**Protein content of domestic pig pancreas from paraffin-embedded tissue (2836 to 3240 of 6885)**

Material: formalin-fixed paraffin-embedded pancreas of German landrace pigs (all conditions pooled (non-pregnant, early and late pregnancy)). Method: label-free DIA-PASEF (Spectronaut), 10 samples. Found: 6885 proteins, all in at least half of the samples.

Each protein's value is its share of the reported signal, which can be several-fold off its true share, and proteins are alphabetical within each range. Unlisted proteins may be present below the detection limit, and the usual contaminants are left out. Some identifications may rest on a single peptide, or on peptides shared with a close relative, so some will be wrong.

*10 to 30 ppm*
gene_name	name
ABCB8	Mitochondrial potassium channel ATP-binding subunit
ABHD11	Protein ABHD11
ABI2	Abl interactor 2
ABITRAM	Protein Abitram
ACAD9	Acyl-CoA dehydrogenase family member 9
AHCTF1	AT-hook containing transcription factor 1
AHNAK2	PDZ domain-containing protein
AKAP17A	A-kinase anchoring protein 17A
AKR1E2	1,5-anhydro-D-fructose reductase
AKT2	non-specific serine/threonine protein kinase
ALG1	ALG1 chitobiosyldiphosphodolichol beta-mannosyltransferase
ALG11	GDP-Man:Man(3)GlcNAc(2)-PP-Dol alpha-1,2-mannosyltransferase
ALKBH5	RNA demethylase ALKBH5
ANP32E	Acidic leucine-rich nuclear phosphoprotein 32 family member
AP1M1	MHD domain-containing protein
APPL2	Adaptor protein, phosphotyrosine interacting with PH domain and leucine zipper 2
AQR	RNA helicase aquarius
ARAP1	ArfGAP with RhoGAP domain, ankyrin repeat and PH domain 1
ARGLU1	Arginine and glutamate rich 1
ARHGDIB	Rho GDP dissociation inhibitor beta
ARHGEF16	Rho guanine nucleotide exchange factor 16
ARPC1B	Actin related protein 2/3 complex subunit 1B
ARPIN	Arpin
ASB9	Ankyrin repeat and SOCS box containing 9
ASCC2	Activating signal cointegrator 1 complex subunit 2
ATG12	Ubiquitin-like protein ATG12
ATP5MJ	6.8 kDa mitochondrial proteolipid
ATP8B1	Phospholipid-transporting ATPase
ATXN10	Ataxin-10
BAG3	BAG cochaperone 3
BCAP29	B-cell receptor-associated protein
BCAS1	Breast carcinoma amplified sequence 1
BCS1L	Mitochondrial chaperone BCS1
BEND7	BEN domain containing 7
BLVRA	Biliverdin reductase A
BORCS5	BLOC-1-related complex subunit 5
BRI3BP	BRI3 binding protein
BRIX1	Ribosome biogenesis protein BRX1 homolog
C4A	C4a anaphylatoxin
C4orf33	Chromosome 4 open reading frame 33
C8A	MACPF domain-containing protein
C8G	Complement C8 gamma chain
CAB39L	Calcium binding protein 39 like
CAPG	Capping actin protein, gelsolin like
CAV2	Caveolin-2
CBR4	3-ketoacyl-[acyl-carrier-protein] reductase beta subunit
CBX3	Chromobox 3
CC2D1B	Coiled-coil and C2 domain containing 1B
CCDC134	Coiled-coil domain containing 134
CCDC43	Coiled-coil domain-containing protein 43
CCS	Copper chaperone for superoxide dismutase
CD276	CD276 molecule
CD82	Tetraspanin
CDCP1	CUB domain containing protein 1
CDH5	Cadherin-5
CDK11B	Cyclin-dependent kinase 11B
CDK6	Cyclin-dependent kinase 6
CDK9	Cyclin dependent kinase 9
CEACAM1	Ig-like domain-containing protein
CEP192	Centrosomal protein 192
CEP41	Centrosomal protein 41
CHCHD5	Coiled-coil-helix-coiled-coil-helix domain containing 5
CHERP	Calcium homeostasis endoplasmic reticulum protein
CHMP1A	Dipeptidase
CHMP3	Charged multivesicular body protein 3
CHMP4B	Charged multivesicular body protein 4B
CHMP5	Charged multivesicular body protein 5
CHORDC1	Cysteine and histidine-rich domain-containing protein 1
CKAP5	Cytoskeleton associated protein 5
CLIC2	Chloride intracellular channel protein
CLNS1A	Methylosome subunit pICln
CLP1	Polyribonucleotide 5'-hydroxyl-kinase Clp1
CMTM4	CKLF like MARVEL transmembrane domain containing 4
COA3	Cytochrome c oxidase assembly factor 3
COG5	Conserved oligomeric Golgi complex subunit 5
COG8	Conserved oligomeric Golgi complex subunit 8
COL4A6	Collagen type IV alpha 6 chain
COL5A3	Collagen type V alpha 3 chain
COMMD2	COMM domain containing 2
COMTD1	Catechol O-methyltransferase domain-containing protein 1
COPS2	COP9 signalosome complex subunit 2
COQ4	Ubiquinone biosynthesis protein COQ4 homolog, mitochondrial
COQ7	5-demethoxyubiquinone hydroxylase, mitochondrial
CPM	Carboxypeptidase M
CPSF1	Cleavage and polyadenylation specific factor 1
CPSF3	Cleavage and polyadenylation specific factor 3
CTDNEP1	protein-serine/threonine phosphatase
CTSS	Cathepsin S
CUL5	Cullin-5
CWC15	Spliceosome-associated protein CWC15 homolog
CYBC1	Essential for reactive oxygen species protein
CYP27A1	Cytochrome P450 family 27 subfamily A member 1
CYP51A1	Lanosterol 14-alpha demethylase
CYRIA	CYFIP-related Rac1 interactor A
CYTH1	Cytohesin 1
CYTH2	Cytohesin-2
DCAF11	DDB1 and CUL4 associated factor 11
DCUN1D1	DCN1-like protein
DDO	D-aspartate oxidase
DDX51	ATP-dependent RNA helicase
DENND4C	DENN domain containing 4C
DFFA	DNA fragmentation factor subunit alpha
DGKA	Diacylglycerol kinase alpha
DHFR	Dihydrofolate reductase
DHRS13	Dehydrogenase/reductase 13
DHRS7	Dehydrogenase/reductase 7
DHX29	ATP-dependent RNA helicase DHX29
DHX57	DExH-box helicase 57
DLG3	Discs large MAGUK scaffold protein 3
DMTN	Dematin actin binding protein
DNAJA3	DnaJ heat shock protein family (Hsp40) member A3
DNAJB2	DnaJ heat shock protein family (Hsp40) member B2
DNAJB4	DnaJ heat shock protein family (Hsp40) member B4
DNAJC2	DnaJ homolog subfamily C member 2
DNAJC7	DnaJ heat shock protein family (Hsp40) member C7
DOHH	Deoxyhypusine hydroxylase
DUSP23	Dual specificity phosphatase 23
DVL1	Dishevelled segment polarity protein 1
ECM1	Extracellular matrix protein 1
EFCAB14	EF-hand calcium binding domain 14
EFEMP1	EGF-like domain-containing protein
EIF2AK3	PRKR-like endoplasmic reticulum kinase
ELP2	Elongator complex protein 2
EMG1	EMG1 N1-specific pseudouridine methyltransferase
ENGASE	mannosyl-glycoprotein endo-beta-N-acetylglucosaminidase
ENPEP	Glutamyl aminopeptidase
ENPP2	Transcription initiation factor TFIID subunit 2
EPB41L3	Erythrocyte membrane protein band 4.1 like 3
EPHA7	receptor protein-tyrosine kinase
ERGIC2	Endoplasmic reticulum-Golgi intermediate compartment protein
ERI3	ERI1 exoribonuclease family member 3
ERMP1	Endoplasmic reticulum metallopeptidase 1
EXOG	Exo/endonuclease G
EXOSC9	Exosome complex component RRP45
F8A1	Factor VIII intron 22 protein
F9	Coagulation factor IX
FAM120B	Family with sequence similarity 120B
FBXL5	F-box/LRR-repeat protein 5
FBXO7	F-box protein 7
FGGY	FGGY carbohydrate kinase domain containing
FHL1	Four and a half LIM domains 1
FLRT2	Fibronectin leucine rich transmembrane protein 2
FREM2	FRAS1 related extracellular matrix 2
FYCO1	FYVE and coiled-coil domain-containing protein 1
GABARAP	Gamma-aminobutyric acid receptor-associated protein
GATA6	Transcription factor GATA-6
GCC2	GRIP and coiled-coil domain containing 2
GCLC	Glutamate--cysteine ligase
GLMN	Glomulin, FKBP associated protein
GNS	N-acetylglucosamine-6-sulfatase
GOPC	Golgi associated PDZ and coiled-coil motif containing
GPD1	Glycerol-3-phosphate dehydrogenase
GRIPAP1	GRIP1 associated protein 1
GRSF1	G-rich RNA sequence binding factor 1
GSK3A	[tau protein] kinase
GSKIP	GSK3-beta interaction protein
GTF2A1	General transcription factor IIA subunit 1
GTPBP1	GTP-binding protein 1
HEATR1	HEAT repeat-containing protein 1
HERC4	HECT and RLD domain containing E3 ubiquitin protein ligase 4
HKDC1	hexokinase
HMBS	hydroxymethylbilane synthase
HNRNPLL	Heterogeneous nuclear ribonucleoprotein L like
HOOK1	Hook microtubule tethering protein 1
HOOK2	Hook microtubule tethering protein 2
HPCAL1	Hippocalcin-like protein 1
HSBP1	Heat shock factor-binding protein 1
HSD3B7	Hydroxy-delta-5-steroid dehydrogenase, 3 beta- and steroid delta-isomerase 7
HTATSF1	HIV-1 Tat specific factor 1
HYPK	Huntingtin interacting protein K
IBTK	Inhibitor of Bruton tyrosine kinase
IFI30	Gamma-interferon-inducible-lysosomal thiol reductase
IFT122	Intraflagellar transport protein 122 homolog
INIP	SOSS complex subunit C
IRAK4	Interleukin-1 receptor-associated kinase 4
IRF2BP2	Interferon regulatory factor 2 binding protein 2
JCHAIN	Joining chain of multimeric IgA and IgM
KBTBD11	Kelch repeat and BTB domain containing 11
KIAA0319L	KIAA0319 like
KIAA2013	KIAA2013
KIF1C	Kinesin family member 1C
KIF2A	Kinesin-like protein
KLHL14	Kelch like family member 14
KPNA3	Importin subunit alpha
L3HYPDH	trans-L-3-hydroxyproline dehydratase
LACTB	Lactamase beta
LGALSL	Galectin
LMCD1	LIM and cysteine-rich domains protein 1
LSM1	LSM1 homolog, mRNA degradation associated
LTN1	E3 ubiquitin-protein ligase listerin
LZTFL1	Leucine zipper transcription factor-like protein 1
MAP2K4	mitogen-activated protein kinase kinase
MAP3K4	mitogen-activated protein kinase kinase kinase
MAPKAPK2	MAPK activated protein kinase 2
MAPKAPK3	MAPK activated protein kinase 3
MAPT	Microtubule-associated protein
MARK2	non-specific serine/threonine protein kinase
MARS2	Methionine--tRNA ligase, mitochondrial
MCRIP1	MAPK regulated corepressor interacting protein 1
MDN1	Midasin
MEPCE	RNA methyltransferase
MFAP3	Microfibril associated protein 3
MFN2	Mitofusin 2
MFSD8	Major facilitator superfamily domain containing 8
MGAT1	Alpha-1,3-mannosyl-glycoprotein 2-beta-N-acetylglucosaminyltransferase
MICAL3	F-actin monooxygenase
MICOS13	MICOS complex subunit MIC13
MICU1	Calcium uptake protein 1, mitochondrial
MID1	E3 ubiquitin-protein ligase Midline-1
MINK1	non-specific serine/threonine protein kinase
MKNK1	MAP kinase-interacting serine/threonine-protein kinase 1
MMRN2	Multimerin 2
MMS19	MMS19 nucleotide excision repair protein
MOB1A	MOB kinase activator 1A
MRPL15	Large ribosomal subunit protein uL15m
MRPL34	Large ribosomal subunit protein bL34m
MRPL43	Large ribosomal subunit protein mL43
MRPS25	Small ribosomal subunit protein mS25
MRPS28	28S ribosomal protein S28, mitochondrial
MSANTD2	Myb/SANT DNA binding domain containing 2
MSRB2	L-methionine (R)-S-oxide reductase
MTX2	Metaxin-2
MYCBP	Ras-related GTP-binding protein
MYO1E	Myosin IE
NBN	Nibrin
NCK1	Cytoplasmic protein
NDUFAF7	Protein arginine methyltransferase NDUFAF7
NDUFAF8	NADH:ubiquinone oxidoreductase complex assembly factor 8
NDUFB6	NADH dehydrogenase [ubiquinone] 1 beta subcomplex subunit 6
NDUFS4	NADH dehydrogenase [ubiquinone] iron-sulfur protein 4, mitochondrial
NEDD4L	HECT-type E3 ubiquitin transferase
NELFB	Negative elongation factor complex member B
NFYB	Nuclear transcription factor Y subunit beta
NFYC	Nuclear transcription factor Y subunit gamma
NLRP1	NLR family, pyrin domain containing 1
NOL8	Nucleolar protein 8
NPEPL1	Aminopeptidase like 1
NUDT2	Bis(5'-nucleosyl)-tetraphosphatase [asymmetrical]
NUDT4	diphosphoinositol-polyphosphate diphosphatase
NUDT9	Nudix hydrolase 9
NUMB	Protein numb homolog
NUP210	Nucleoporin 210
NUP50	Nucleoporin 50
NUPR1	Nuclear protein 1, transcriptional regulator
O19074	Cytidine monophosphate-N-acetylneuraminic acid hydroxylase
OLFML1	Olfactomedin-like domain-containing protein
OPA3	Optic atrophy 3 (Autosomal recessive, with chorea and spastic paraplegia)
P15983	SLA class II histocompatibility antigen, DQ haplotype D beta chain
PAM	Peptidylglycine alpha-amidating monooxygenase
PAPOLA	Poly(A) polymerase
PAPSS2	3'-phosphoadenosine 5'-phosphosulfate synthase 2
PBXIP1	PBX homeobox interacting protein 1
PCMTD1	Protein-L-isoaspartate O-methyltransferase domain-containing protein 1
PDCL3	Phosducin-like protein 3
PDK3	Protein-serine/threonine kinase
PDLIM7	PDZ and LIM domain protein 7
PDS5B	PDS5 cohesin associated factor B
PDXP	Pyridoxal phosphatase
PDZD11	PDZ domain-containing protein 11
PEA15	Astrocytic phosphoprotein PEA-15
PES1	Pescadillo homolog
PGK2	Phosphoglycerate kinase 2
PIGL	N-acetylglucosaminylphosphatidylinositol deacetylase
PITRM1	Pitrilysin metalloproteinase 1
PLCD1	Phosphoinositide phospholipase C
PLEKHF1	Pleckstrin homology and FYVE domain containing 1
PMPCB	Mitochondrial-processing peptidase subunit beta
PODXL	Podocalyxin
POLB	DNA polymerase
POLDIP2	DNA polymerase delta interacting protein 2
POLR2A	DNA-directed RNA polymerase subunit
POLR2B	DNA-directed RNA polymerase subunit beta
POLR2E	DNA-directed RNA polymerase II subunit E
POLR2K	RNA polymerase II, I and III subunit K
PPIP5K2	Inositol hexakisphosphate and diphosphoinositol-pentakisphosphate kinase
PPM1G	Protein phosphatase 1G
PPP1R13L	Protein phosphatase 1 regulatory subunit 13 like
PPP1R8	Uncharacterized protein
PPP2R5A	Serine/threonine-protein phosphatase 2A 56 kDa regulatory subunit
PPP2R5D	Serine/threonine-protein phosphatase 2A 56 kDa regulatory subunit
PPP6R3	Protein phosphatase 6 regulatory subunit 3
PRMT3	Protein arginine methyltransferase 3
PRMT7	Protein arginine methyltransferase 7
PROCR	Protein C receptor
PRPS1	ribose-phosphate diphosphokinase
PRRC2B	Proline rich coiled-coil 2B
PRUNE1	Prune exopolyphosphatase 1
PTPN14	Tyrosine-protein phosphatase non-receptor type
PTPN6	Tyrosine-protein phosphatase non-receptor type
PUS1	Pseudouridine synthase 1
PUS7	Pseudouridine synthase 7
PUS7L	Pseudouridine synthase 7 like
RAB25	Ras-related protein Rab-25
RAB29	Ras-related protein Rab
RAB31	RAB31, member RAS onco family
RAB35	RAB35, member RAS oncogene family
RAB3GAP1	Rab3 GTPase-activating protein catalytic subunit
RAB4A	Ras-related protein Rab-4
RAB4B	Ras-related protein Rab-4
RABEP1	Rabaptin, RAB GTPase binding effector protein 1
RBIS	Ribosomal biogenesis factor
RBM12	RNA binding motif protein 12
RBM26	RNA binding motif protein 26
RBM42	RNA-binding protein 42
RBM7	RNA binding motif protein 7
RDH13	Retinol dehydrogenase 13
RDH14	Retinol dehydrogenase 14
RELA	RELA proto-oncogene, NF-kB subunit
RHOG	Ras homolog family member G
RHOT1	Ras homolog family member T1
RIOK3	Serine/threonine-protein kinase RIO3
RNF167	RING-type E3 ubiquitin transferase
RPAP3	RNA polymerase II-associated protein 3
RPIA	Ribose-5-phosphate isomerase
RRM2B	Ribonucleotide reductase regulatory TP53 inducible subunit M2B
RRP9	Ribosomal RNA processing 9, U3 small nucleolar RNA binding protein
RTF1	RTF1 homolog, Paf1/RNA polymerase II complex component
SAFB2	Scaffold attachment factor B2
SART1	Spliceosome associated factor 1, recruiter of U4/U6.U5 tri-snRNP
SCO1	Synthesis of cytochrome C oxidase 1
SDHAF1	Succinate dehydrogenase complex assembly factor 1
SEC24B	SEC24 homolog B, COPII coat complex component
SELENOH	Selenoprotein H
SELENOK	Selenoprotein K
SELENOT	Selenoprotein T
SEPTIN10	Septin
SEPTIN4	Septin-4
SERPINF2	Serpin family F member 2
SERPING1	Serpin domain-containing protein
SETD7	Histone-lysine N-methyltransferase SETD7
SF3B4	Splicing factor 3b subunit 4
SLC16A7	Monocarboxylate transporter 2
SLC27A1	long-chain-fatty-acid--CoA ligase
SLC2A13	Solute carrier family 2 member 13
SLC4A1AP	Solute carrier family 4 member 1 adaptor protein
SLC9A1	Sodium/hydrogen exchanger 1
SLCO2A1	Solute carrier organic anion transporter family member
SMARCA2	SWI/SNF related, matrix associated, actin dependent regulator of chromatin, subfamily a, member 2
SMCHD1	Structural maintenance of chromosomes flexible hinge domain containing 1
SMG7	Nonsense-mediated mRNA decay factor
SMUG1	Single-strand-selective monofunctional uracil-DNA glycosylase 1
SMYD5	Histone-lysine N-trimethyltransferase SMYD5
SNX17	Sorting nexin-17
SPINT1	Kunitz-type protease inhibitor 1
SPOUT1	SPOUT domain containing methyltransferase 1
SRBD1	S1 RNA binding domain 1
SRPK1	non-specific serine/threonine protein kinase
STAG1	Cohesin subunit SA
STAM	Signal transducing adaptor molecule
STAT3	Signal transducer and activator of transcription 3
STK25	non-specific serine/threonine protein kinase
STRBP	Spermatid perinuclear RNA-binding protein
STRIP1	Striatin-interacting protein 1
STRN4	Striatin 4
STUB1	STIP1 homology and U-box containing protein 1
STX17	Syntaxin 17
STXBP1	Syntaxin-binding protein 1
SUN1	Sad1 and UNC84 domain containing 1
SUSD2	Sushi domain containing 2
TAOK1	non-specific serine/threonine protein kinase
TAOK3	Serine/threonine-protein kinase TAO3
TARS2	threonine--tRNA ligase
TAX1BP3	Tax1 binding protein 3
TBCE	Tubulin-specific chaperone E
TCEA3	Transcription elongation factor A3
TEX264	RAD54 like 2
TFB1M	rRNA adenine N(6)-methyltransferase
THTPA	Thiamine-triphosphatase
TIMM10B	Mitochondrial import inner membrane translocase subunit
TJAP1	Tight junction associated protein 1
TMEM254	Transmembrane protein 254
TMEM30A	Cell cycle control protein
TMEM41B	Transmembrane protein 41B
TMEM65	Transmembrane protein 65
TMF1	TATA element modulatory factor 1
TMX4	Thioredoxin related transmembrane protein 4
TNXB	Tenascin XB
TOP3B	DNA topoisomerase
TPMT	Thiopurine S-methyltransferase
TRAPPC1	Trafficking protein particle complex subunit
TRAPPC6B	Trafficking protein particle complex subunit 6B
TRIR	Telomerase RNA component interacting RNase
TRMT2A	tRNA (uracil(54)-C(5))-methyltransferase
TSC22D3	TSC22 domain family protein 3
TSPAN7	Tetraspanin
TTYH2	Protein tweety homolog
TUSC2	Tumor suppressor 2, mitochondrial calcium regulator
TXNRD2	thioredoxin-disulfide reductase
UBC	Polyubiquitin-C
UBE2G2	E2 ubiquitin-conjugating enzyme
UBE2O	Ubiquitin conjugating enzyme E2 O
UBE3C	HECT-type E3 ubiquitin transferase
UBL5	Ubiquitin-like protein 5
UBR1	E3 ubiquitin-protein ligase
UBXN7	UBX domain protein 7
USP47	Ubiquitin carboxyl-terminal hydrolase 47
USP8	Ubiquitin specific peptidase 8
VASP	Vasodilator stimulated phosphoprotein
VKORC1L1	vitamin-K-epoxide reductase (warfarin-sensitive)
VLDLR	Low-density lipoprotein receptor
XRN2	5'-3' exoribonuclease
ZC3H14	Zinc finger CCCH domain-containing protein 14
ZCCHC8	Zinc finger CCHC domain-containing protein 8
ZMYND8	Zinc finger MYND-type containing 8
ZNF768	Zinc finger protein 768